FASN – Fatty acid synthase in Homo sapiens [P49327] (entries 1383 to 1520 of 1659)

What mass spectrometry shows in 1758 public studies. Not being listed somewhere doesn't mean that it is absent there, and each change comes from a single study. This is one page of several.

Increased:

human VCaP prostate cancer cells after 2 days in hormone-deprived medium; 1 nM R1881 for 28 h vs DMSO: 3.4× (n=3)

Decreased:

human 22Rv1 prostate cancer cells expressing CRISPRi; PTGES3 CRISPRi knockdown vs control sgRNA: 2.9× (n=3)
human A375 melanoma cells; riboflavin-deficient vs 1 µM riboflavin medium, 144 h: 2.9× (n=5)
human A549-ACE2 cells; tubercidin vs DMSO, SARS-CoV-2 infected: 1.5× (n=4)
angular gyrus of human brain, sarkosyl-insoluble fraction; Alzheimer's disease vs age-matched controls: 1.6× (n=44)
human ASC/TERT1 adipose-derived mesenchymal stem cells carrying an empty vector; osteogenic induction for 14 days vs growth medium (day 0), mock control cells: 1.5× (n=3)
chromatin fraction of human BLaER1 cells; 24 h after induction vs uninduced, both DMSO vehicle: 1.9× (n=3)
brain tissue from human donors; c9+FTLD-TDP vs healthy control: 2.1× (n=10)
primary human brain microvascular endothelial cells expanded in culture; 100 µM paraquat (24 h) vs untreated: 1.6× (n=3)
laser-capture microdissected lobular epithelium and peri-lobular stroma from breast tissue of premenopausal women; ulipristal acetate (12 weeks) vs before treatment: 4.6× (n=4)
human BT-549 breast cancer cells vs human MCF-10A breast epithelial cells; BT-549 triple-negative breast cancer cells vs non-tumorigenic MCF-10A cells: 3.4× (n=9)
human cerebral organoids derived from stem cells; day 25 vs day 0 of differentiation: 1.5× (n=4)
human cerebral organoids derived from stem cells; day 70 vs day 0 of differentiation: 1.4× (n=4)
human cerebral organoids derived from stem cells; day 120 vs day 0 of differentiation: 1.7× (n=4)
10-week cortical organoids differentiated from human induced pluripotent stem cells vs human induced pluripotent stem cells (UCLiOO017-A-1 line); cortical organoids (IDMA medium) vs undifferentiated iPSCs: 1.8× (n=3)
10-week cortical organoids differentiated from human induced pluripotent stem cells vs human induced pluripotent stem cells (UCLiOO017-A-1 line); cortical organoids (BrainPhys medium) vs undifferentiated iPSCs: 2.8× (n=3)
cultured human cells (FamC set); Torin vs DMSO: 1.3× (n=4)
cultured human cells (FamB set); Torin vs DMSO: 1.3× (n=4)
cultured human cells; FBL knockdown vs scrambled control, 48 h: 1.3× (n=3)
cultured human cells; FBL knockdown vs scrambled control, 96 h: 1.6× (n=3)
human neural stem cells differentiated in culture for 14 days vs human neural stem cells in culture; 14 days of differentiation (PBS) vs undifferentiated: 1.7× (n=3)
human neocortex-derived neuroepithelial stem cell cultures; 30 days of differentiation vs undifferentiated stem cells: 7.4× (n=3)
human neocortex-derived neuroepithelial stem cell cultures; 60 days of differentiation vs undifferentiated stem cells: 7.2× (n=3)
human neocortex-derived neuroepithelial stem cell cultures; 90 days of differentiation vs undifferentiated stem cells: 7.2× (n=3)
human neocortex-derived neuroepithelial stem cell cultures; 120 days of differentiation vs undifferentiated stem cells: 7.9× (n=2)
conditioned medium of human DiFi colorectal cancer cells; 3D bioreactor vs 2D plate culture, exomeres: 2.4× (n=3)
conditioned medium of human DiFi colorectal cancer cells; 3D bioreactor vs 2D plate culture, supermeres: 18× (n=3)
embryoid bodies differentiated from human hi12 iPSCs vs human hi12 induced pluripotent stem cells; embryoid bodies vs iPSCs: 1.4× (n=3)
embryoid bodies differentiated from human H9 embryonic stem cells vs human H9 embryonic stem cells; embryoid body differentiation vs undifferentiated stem cells: 1.6× (n=3)
embryoid bodies differentiated from human HS980 embryonic stem cells vs human HS980 embryonic stem cells; embryoid body differentiation vs undifferentiated stem cells: 1.5× (n=3)
esophageal biopsies from humans; Barrett's esophagus vs normal esophagus: 1.8× (n=5)
frontal cortex tissue homogenates from human donors; cerebral amyloid angiopathy vs non-demented controls (Braak 0-3): 1.5× (n=5)
human GSC456 glioblastoma stem cells; YRDC knockdown vs control knockdown, both in high threonine medium: 1.6× (n=4)
human HCT116 colorectal cancer cells; miR-497-5p mimic vs negative control mimic: 1.6× (n=3)
human HEK293 cells; MRPS27 knockout vs wild type: 4.1× (n=4)
human HEK293 cells; MRPS31 knockout vs wild type: 4.2× (n=4)
human HEK293 cells; ATP5F1B knockout vs wild type: 2× (n=3)
human HEK293 wild-type cells; hypoxia (1% O2, 1 week) vs normoxia (21% O2): 2.1× (n=3)
mitoplasts from human HEK293 cells; ATPAF1, ATPAF2 and FMC1 triple knockout vs wild type: 2× (n=2)
human HEK293T cells; chronic heat stress 39 °C for 1 day vs 37 °C, wild type: 2.1× (n=3)
human HEK293T cells; chronic heat stress 39 °C for 4 days vs 37 °C, Hsp90α knockout: 2.4× (n=3)
human HEK293T cells; chronic heat stress 39 °C for 4 days vs 37 °C, Hsp90β knockout: 2.7× (n=3)
human HEK293T cells; NDUFB10 knockout vs wild type: 1.8× (n=3)
human induced pluripotent stem cells undergoing hepatogenic differentiation; day 20 of HC3X differentiation vs day 0 undifferentiated: 1.8× (n=4)
hepatic progenitor cells (day 9 of differentiation) derived from human embryonic stem cells; HNF4A DNA-binding domain deletion vs wild type, at day 9: 2.2× (n=4)
human HL-60 clone 15 cells; sodium butyrate (0.5 mM, 5 days) vs undifferentiated: 1.6× (n=4)
human HT29 colorectal cancer cells; PHD2 and GSTP1 double knockout vs control: 1.8× (n=3)
human imBMEP-A immortalized bone marrow erythroid progenitor cells; day 7 vs day 0 of differentiation: 1.6× (n=8)
proliferative early-passage human IMR90 lung fibroblasts; DMAG-17 (3 days) vs untreated: 1.9× (n=3)
induced hepatocytes differentiated from human iPSCs in culture vs human induced pluripotent stem cells; induced hepatocytes vs iPSCs, both control: 2.3× (n=5)
human hiPSC-derived Ngn2-induced neurons vs human hiPSCs; Ngn2-induced neurons (18 days) vs hiPSCs: 3.3× (n=2)
human iPSC-derived NGN2-induced glutamatergic neurons; differentiation time point 10 vs time point 1: 4.9× (n=2)
H9 human embryonic stem cells differentiating into induced neurons by NGN2 induction; day 4 vs day 0 of neuronal differentiation: 2.6× (n=2)
H9 human embryonic stem cells differentiating into induced neurons by NGN2 induction; day 6 vs day 0 of neuronal differentiation: 4.1× (n=2)
H9 human embryonic stem cells differentiating into induced neurons by NGN2 induction; day 8 vs day 0 of neuronal differentiation: 4.2× (n=2)
H9 human embryonic stem cells differentiating into induced neurons by NGN2 induction; day 10 vs day 0 of neuronal differentiation: 4.7× (n=2)
H9 human embryonic stem cells differentiating into induced neurons by NGN2 induction; day 12 vs day 0 of neuronal differentiation: 5.2× (n=2)
human iPSC-derived NGN2-induced glial-free excitatory neurons (igNeurons) differentiated from iPSCs; 9 days of differentiation vs undifferentiated iPSCs: 7.3× (n=3)
human iPSC-derived NGN2-induced glial-free excitatory neurons (igNeurons) differentiated from iPSCs; day 40 neurons vs undifferentiated iPSCs: 7.2× (n=3)
human iPSC-derived cells carrying doxycycline-inducible NGN2, cultured feeder-free; day 7 of neuronal induction vs undifferentiated iPSCs: 1.7× (n=3)
human iPSC-derived cells carrying doxycycline-inducible NGN2, cultured feeder-free; day 14 of neuronal induction vs undifferentiated iPSCs: 1.9× (n=3)
decellularized extracellular matrix deposited by iPSC-derived cardiac fibroblasts; pro-fibrotic conditions (no bFGF, higher seeding density) vs control (bFGF): 2.4× (n=3)
human iPSC-derived cardiomyocytes; day 60 vs day 5 of maturation, wild type: 5.8× (n=3)
human iPSC-derived cardiomyocytes; day 60 vs day 5 of maturation, cTnC D65A mutant: 2.3× (n=3)
human KOLF2.1J iPSCs differentiated into neurons in culture; day 3 of neuronal differentiation vs undifferentiated iPSCs: 1.6× (n=5)
human KOLF2.1J iPSCs differentiated into neurons in culture; day 7 of neuronal differentiation vs undifferentiated iPSCs: 2.2× (n=5)
human KOLF2.1J iPSCs differentiated into neurons in culture; day 10 of neuronal differentiation vs undifferentiated iPSCs: 2× (n=5)
human KOLF2.1J iPSCs differentiated into neurons in culture; day 14 of neuronal differentiation vs undifferentiated iPSCs: 2× (n=5); this study has 2 more such comparisons
human Ff-I01 iPSCs differentiated into hepatocyte-like cells in 2D culture; day 7 of differentiation vs day 0 iPSCs: 3.4× (n=3)
human Ff-I01 iPSCs differentiated into hepatocyte-like cells in 2D culture; day 9 of differentiation vs day 0 iPSCs: 2.3× (n=3)
human Ff-I01 iPSCs differentiated into hepatocyte-like cells in 2D culture; day 11 of differentiation vs day 0 iPSCs: 2× (n=3)
human jejunal enteroids derived from adult stem cells; apical-out suspension culture vs Matrigel culture, both in differentiation medium for 6 days: 3.4× (n=4)
human JMSU1 bladder cancer cells; erdafitinib-resistant vs parental: 1.6× (n=3)
human K029A melanoma cells; chronic BRAF-inhibitor resistant vs parental, both DMSO-treated: 1.6× (n=3)
human K562 cells with SNORD127 gene inactivated; PMA vs untreated, in SNORD127-inactivated cells: 2.4× (n=3)
human K562 cells with SNORD98 gene inactivated; PMA vs untreated, in SNORD98-inactivated cells: 2× (n=4)
human K562 cells with SNORD91A gene inactivated; PMA vs untreated, in SNORD91A-inactivated cells: 2.4× (n=4)
lysosomes isolated by Lyso-IP from human K562 CRISPRi cells (total lysosomal extract); MYLIP knockdown vs non-targeting control: 1.4× (n=3)
liver tissue from patients with hepatocellular carcinoma; hepatocellular carcinoma tumor vs adjacent non-tumor tissue: 1.8× (n=124)
formalin-fixed paraffin-embedded liver tissue from patients with hepatocellular carcinoma; lymphocyte-rich hepatocellular carcinoma vs adjacent normal tissue: 2.9× (n=13)
immune cell-depleted cell pellets (tumor, hepatocyte and stromal cells) from liver tissue of patients with hepatocellular carcinoma; hepatocellular carcinoma tumor vs adjacent non-tumorous liver: 1.9× (n=29)
RIPA-soluble protein fraction of human liver tissue; severe alcohol-related hepatitis vs healthy liver: 3× (n=11)
membrane proteins from human lung adenocarcinoma cell lines; CL1-5 cell line vs CL1-0 cell line: 1.6× (n=3)
human MCF-7 breast cancer cells; Melbourne Medium vs conventional DMEM, both in 2D culture: 1.7× (n=4)
human MCF-7 breast cancer cells; human plasma-like medium vs conventional DMEM, both in 2D culture: 1.8× (n=4)
human MDA-MB-231 breast cancer cells; Melbourne Medium vs conventional DMEM, both in 2D culture: 1.7× (n=4)
human MDA-MB-231 breast cancer cells; actinomycin D (18 h) vs untreated: 1.9× (n=5)
human MDA-MB-231 breast cancer cells; CX-5461 (18 h) vs untreated: 2× (n=5)
human MDA-MB-231 breast cancer cells; BMH-21 (18 h) vs untreated: 2× (n=5)
human MDA-MB-231 triple-negative breast cancer cells; TR-57 (150 nM, 48 h) vs DMSO vehicle: 1.8× (n=11)
human MDA-MB-231 breast cancer cells vs human MCF-10A breast epithelial cells; MDA-MB-231 triple-negative breast cancer cells vs non-tumorigenic MCF-10A cells: 2.3× (n=9)
human MIA PaCa-2 pancreatic cancer cells; JPH203 vs untreated: 1.3× (n=3)
human MM1.S multiple myeloma cells; dexamethasone plus spironolactone 10 µM vs solvent control: 1.6× (n=4)
human MOLM-14 acute myeloid leukemia cells; crenolanib plus HPI-1 combination vs DMSO control: 1.4× (n=3)
3D neural stem cell spheroids derived from human SBAD2 iPSCs by neural induction vs human SBAD2 induced pluripotent stem cells; day 21 neural stem cells vs day 0 iPSCs: 1.9× (n=5)
human neuroblastoma cells; CREB knockdown vs control: 2× (n=3)
hSYN1::dTomato-positive cells FACS-sorted from telencephalic organoids grown from human H9 dual reporter stem cells; day 120 vs day 40 in hSYN1::dTomato+ neurons: 1.5× (n=3)
human PANC-1 pancreatic carcinoma cells; vvDD-IL2 vaccinia virus infection vs mock: 1.4× (n=4)
conditioned medium of human pancreatic stellate cells; crenolanib vs PDGFB: 1.7× (n=3)
human PaTu-8902 pancreatic cancer cells; 5 uM brequinar (24 h) vs DMSO: 1.5× (n=3)
human PaTu-8902 pancreatic cancer cells; 500 nM brequinar (7 days) vs DMSO: 2.6× (n=3)
human PaTu-8902 pancreatic cancer cells; 5 uM brequinar (7 days) vs DMSO: 3.2× (n=3)
human PC-3 prostate cancer cells; long-term zinc treatment vs untreated: 1.6× (n=3)
human ReNcell neural stem cells differentiated into neurons; day 3 vs day 0 of neuronal induction, 2D culture: 1.5× (n=2)
human ReNcell neural stem cells differentiated into neurons; day 8 vs day 0 of neuronal induction, 2D culture: 1.5× (n=2)
human ReNcell neural stem cells differentiated into neurons; day 18 vs day 0 of neuronal induction, 2D culture: 1.7× (n=2)
human ReNcell neural stem cells differentiated into neurons; day 3 vs day 0 of neuronal induction, 3D culture: 1.4× (n=2); this study has 2 more such comparisons
human SEM B-cell acute lymphoblastic leukemia cells carrying an auxin-inducible degron on CTCF; CTCF degradation by IAA (48 h) vs untreated: 1.4× (n=3)
in vitro differentiated human SGBS adipocytes; 10 µM TBBPA vs DMSO (8 days): 3.5× (n=4)
in vitro differentiated human SGBS adipocytes; 10 µM TCBPA vs DMSO (8 days): 2.5× (n=4)
human SH-SY5Y neuroblastoma cells; retinoic acid (7 days) vs vehicle: 2.4× (n=3)
human SH-SY5Y neuroblastoma cells; differentiated vs undifferentiated, wild type: 1.9× (n=3)
human SH-SY5Y neuroblastoma cells; retinoic acid in 10% FBS for 6 days vs undifferentiated: 1.8× (n=3)
human SH-SY5Y neuroblastoma cells; retinoic acid then retinoic acid plus TPA in 10% FBS for 6 days vs undifferentiated: 1.7× (n=3)
human pluripotent stem cells differentiating into cerebral organoids; 8 days vs 0 min of differentiation: 1.4× (n=4)
patient-derived SU-DIPGXIII diffuse midline glioma cells; FB23-2 (8 µM, 24 h) vs DMSO: 2.2× (n=3)
human SUM159 breast cancer cells; MZ1-resistant vs parental: 2.9× (n=4)
human SW620 colorectal cancer cells; oxaliplatin vs untreated, both with scramble siRNA: 5.4× (n=3)
human SW620 colorectal cancer cells; oxaliplatin vs untreated, both with OGT knockdown: 5.8× (n=3)
PMA-differentiated human THP-1 macrophages vs human THP-1 cells; PMA-differentiated M0 macrophages vs undifferentiated THP-1 monocytes: 4.4× (n=3)
human U1 promonocytic cells latently infected with HIV-1; DON vs untreated: 1.3× (n=3)
human U1 promonocytic cells latently infected with HIV-1; DON plus prostratin vs untreated: 1.3× (n=3)
human U251 glioblastoma cells under continuous temozolomide treatment; temozolomide for 6 days vs untreated: 2.1× (n=5)
human U251 glioblastoma cells under continuous temozolomide treatment; temozolomide for 10 days vs untreated: 1.8× (n=5)
human U251 glioblastoma cells under continuous temozolomide treatment; temozolomide for 13 days vs untreated: 1.6× (n=5)
extracellular vesicles from human U266 multiple myeloma cells vs extracellular vesicles from human MM.1s multiple myeloma cells; U266 EVs vs MM.1s EVs: 2.7× (n=3)
chromatin fraction of human U2OS cells; H2O2 (60 min) vs untreated: 1.6× (n=4)
human U937 promonocytic cells; prostratin vs untreated: 1.4× (n=3)
human U937 promonocytic cells; DON vs untreated: 1.3× (n=3)
human U937 promonocytic cells; DON plus prostratin vs untreated: 1.3× (n=3)
visceral abdominal adipose tissue of adults; severe obesity vs non-obese controls: 3× (n=16)
human WaGa Merkel cell carcinoma cells; TA shRNA knockdown vs no knockdown, both with doxycycline for 9 days: 2× (n=3)
human WaGa Merkel cell carcinoma cells; TA shRNA knockdown vs wild type (10 days): 2.1× (n=3)

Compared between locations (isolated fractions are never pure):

Homo sapiens; embryonal carcinoma cells vs foreskin fibroblasts: 2× lower (n=3)
Homo sapiens extracellular vesicles; adipocyte-fraction EVs vs stromal vascular fraction EVs: 15× higher (n=11)
Homo sapiens; primary adipocytes vs stromal vascular fraction: 33× higher (n=7)
archival FFPE triple-negative breast cancer tissue, laser-microdissected cellular neighborhoods; immune-enriched vs tumor-enriched cellular neighborhood: 3× lower (n=4)
small extracellular vesicles from human cardiac progenitor cell cultures, SEC-separated; P1 vs P2 subpopulation: 1.8× lower (n=4)